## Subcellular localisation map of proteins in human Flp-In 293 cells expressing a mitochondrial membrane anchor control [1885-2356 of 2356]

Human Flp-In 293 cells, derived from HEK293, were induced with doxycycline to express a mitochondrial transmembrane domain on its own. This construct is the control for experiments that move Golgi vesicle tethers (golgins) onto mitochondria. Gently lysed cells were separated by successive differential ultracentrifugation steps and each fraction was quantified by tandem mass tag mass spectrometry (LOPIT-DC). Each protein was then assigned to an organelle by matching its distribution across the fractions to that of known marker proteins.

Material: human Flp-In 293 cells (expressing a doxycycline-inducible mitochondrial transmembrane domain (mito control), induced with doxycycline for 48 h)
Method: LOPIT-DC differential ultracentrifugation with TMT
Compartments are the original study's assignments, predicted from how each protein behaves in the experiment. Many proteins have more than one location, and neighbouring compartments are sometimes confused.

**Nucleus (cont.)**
gene,note
RPRD1A,
RPRD1B,
RPRD2,
RPS19BP1,
RPS6KB2,
RRP1,
RRP12,
RRP15,
RRP1B,
RRP36,
RRP7A,
RRP8,
RRP9,
RRS1,
RSBN1,
RSBN1L,
RSL24D1,
RSRC1,
RTCA,
RTF2,
RTKN,
SAC3D1,UniProt gives cytoplasm and cytoskeleton
SASH1,UniProt gives cytoplasm
SBDS,
SCAF1,
SCAF11,
SCAF4,
SCAF8,
SDAD1,
SDE2,
SEH1L,
SENP1,
SENP2,
SENP3,
SENP6,
SETD1A,
SETD2,
SETDB1,
SETX,
SF3B6,
SFSWAP,
SH3D19,
SH3PXD2B,UniProt gives cytoplasm and cell projection
SHOC2,
SINHCAF,
SKA1,
SKA2,
SKA3,
SLFN11,
SLTM,
SLU7,
SLX9,
SMAD3,
SMAD5,
SMAP1,UniProt gives cell membrane
SMNDC1,
SMU1,
SNAPC1,
SNAPC3,
SNAPC4,
SNF8,
SNIP1,
SNRNP35,
SNRNP48,
SNRPGP15,
SNU13,
SNW1,
SP1,
SP2,
SPOUT1,
SPRTN,
SREK1,
SRFBP1,UniProt gives cytoplasm and perinuclear region
SRSF12,
SSBP3,
STEEP1,
STK35,
SUGP1,
SUGP2,
SUMO1,
SUMO3,
SUPT7L,
SURF6,
SYF2,
SYMPK,
TAF10,
TAF1B,
TAF2,
TAF5L,
TAF7,
TAF8,
TBL1X,
TBL1XR1,
TBL3,
TCEA1,
TCEA2,
TCERG1,
TDP1,
TENT2,
TENT4B,
TERF2,
TERF2IP,
TEX10,
TEX30,
TFIP11,
THAP12,
THOC7,
TIAL1,
TLE3,
TLE4,
TLK1,
TLK2,
TMA7,
TOE1,
TPR,
TRAF3IP1,UniProt gives cytoplasm and cytoskeleton
TRIM24,
TRIM27,
TRIM41,
TRIM56,UniProt gives cytoplasm
TRIM9,UniProt gives cytoplasm and cell projection
TRIP12,
TRIR,
TRMT1L,
TSPYL1,
TTC14,
TXNL4A,
UBE2S,
UBL5,
UIMC1,
UPF3A,
URB1,
URB2,
USP1,
USP22,
USP36,
USP39,
USP42,
USP7,
UTP11,
UTP14A,
UTP15,
UTP18,
UTP20,
UTP23,
UTP25,
UTP3,
UTP4,
UTP6,
VIRMA,
VPS25,
VRK1,
WAC,
WBP11,
WDR12,
WDR18,
WDR3,
WDR33,
WDR36,
WDR43,
WDR46,
WDR5,
WDR70,
WDR74,
WDR75,
WDR82,
WDR89,
WRN,
WTAP,
XAB2,
XRCC3,
YJU2,
YLPM1,
YTHDC1,
YTHDC2,UniProt gives cytoplasm and perinuclear region
ZBTB21,
ZC3H11A,
ZC3H13,
ZC3H14,
ZC3H4,
ZC3H8,
ZCCHC8,
ZCCHC9,
ZCRB1,
ZFC3H1,
ZFR,
ZGPAT,
ZMAT2,
ZMIZ1,
ZMYM1,
ZNF106,
ZNF146,
ZNF207,
ZNF281,
ZNF302,
ZNF316,
ZNF346,
ZNF385A,
ZNF451,
ZNF483,
ZNF574,
ZNF579,
ZNF608,
ZNF609,
ZNF724,
ZNF771,
ZNF787,
ZNF8,
ZNF830,
ZNF845,
ZNHIT3,
ZRSR2,

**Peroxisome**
ABCD3
ACAA1
ACAD11
ACBD5
ACOT8
ACOX1
ACOX3
AGPS
CAT
EHHADH
FAR1
GNPAT
HACL1
HSD17B4
LONP2
PECR
PEX11B
PEX14
PEX3
PHYH
PXMP2
SCP2
SLC25A17

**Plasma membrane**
gene,note
ADAM10,
ADAM17,
ADCY3,
ADGRL2,
ALCAM,
ANO6,
ARL15,
ATP1A1,
ATP1A3,
ATP1B1,
ATP2B1,
BCAM,
BSG,
C1orf21,
CA12,
CADM1,
CADM4,
CD46,UniProt gives cytoplasmic vesicle and secretory vesicle
CD47,
CDH2,
CLDND1,
CNNM3,
CNTN1,
CSNK1G3,UniProt gives cytoplasm
CTNNA1,
CTNNB1,
CXADR,
DCBLD2,
DSG2,
EFNB1,
EFNB2,
EFR3B,
EMB,
EPB41L3,
EPCAM,
EPHA2,
EPHB4,
F11R,
FAS,
GLIPR2,UniProt gives Golgi
GNA11,
GNA13,
GNAI3,
GNAQ,
GNG4,
GNG5,
GOLGA7,UniProt gives Golgi
GPC4,
GPRIN1,
IGF1R,
INPP5A,
INSR,
ITGA1,
ITGA2,
ITGA5,
ITGAV,
ITGB1,
ITGB5,
LRRC8A,
LRRC8C,
LSR,
LYN,
MOXD1,UniProt gives endoplasmic reticulum
MPZL1,
MYADM,
NCAM1,
NCR3LG1,
NECTIN2,
NHERF2,
OCLN,
PLXNA1,
PLXNB2,
PTK7,
PTP4A1,
PTPRF,
RAB35,
RAC1,
RALA,
RALB,
RAP1A,
RAP2C,UniProt gives cytoplasm and recycling endosome membrane
RFTN1,
RHOB,
RHOG,
ROBO1,
RP2,
RRAS2,
RSPRY1,
SIRPA,
SLC12A7,
SLC16A1,
SLC1A4,
SLC2A1,
SLC38A1,
SLC39A10,
SLC39A14,
SLC5A3,
SLC6A6,
SLC7A1,
SLC7A2,
SLC7A5,
SNAP23,
STX4,
STXBP3,
TNFRSF10B,
YES1,
ZDHHC5,

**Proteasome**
ADRM1
DERA
PITHD1
PSMA1
PSMA2
PSMA3
PSMA4
PSMA5
PSMA6
PSMA7
PSMB1
PSMB2
PSMB3
PSMB4
PSMB5
PSMB6
PSMB7
PSMC1
PSMC2
PSMC4
PSMD1
PSMD11
PSMD12
PSMD13
PSMD14
PSMD2
PSMD3
PSMD6
PSMD8
PSME2
PSME4
RIOK2
UBE3A
UCHL5

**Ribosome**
gene,note
ABCF2,
ANKRD17,
AP1G1,
CNOT1,
CNOT11,
CNOT3,
CNOT7,
CNOT8,
CNOT9,
DHX29,
DRG1,
EIF2A,
FKBP3,UniProt gives nucleus
GCN1,
GGNBP2,
HECA,
IBTK,
LSM14B,
MCRIP2,
NMT1,
NMT2,
PRKRA,
RACK1,
RNF214,
RPL10,
RPL10A,
RPL11,
RPL12,
RPL13,
RPL13A,
RPL14,
RPL15,
RPL19,
RPL21,
RPL22,
RPL23,
RPL23A,
RPL24,
RPL26,
RPL27,
RPL27A,
RPL28,
RPL29,
RPL30,
RPL31,
RPL34,
RPL35,
RPL35A,
RPL36,
RPL36AL,
RPL37,
RPL37A,
RPL38,
RPL4,
RPL5,
RPL6,
RPL7,
RPL7A,
RPL8,
RPL9,
RPLP0,
RPLP1,
RPS10,
RPS11,
RPS12,
RPS13,
RPS14,
RPS15,
RPS15A,
RPS16,
RPS18,
RPS19,
RPS2,
RPS20,
RPS21,
RPS23,
RPS26,
RPS27,
RPS28,
RPS3,
RPS3A,
RPS4X,
RPS6,
RPS7,
RPS8,
RPS9,
RPSA,
SACS,
UNK,
URI1,
UXT,
YTHDF3,
ZC2HC1A,
ZC3H15,
ZC3H7B,UniProt gives nucleus
ZNF330,UniProt gives nucleus and nucleolus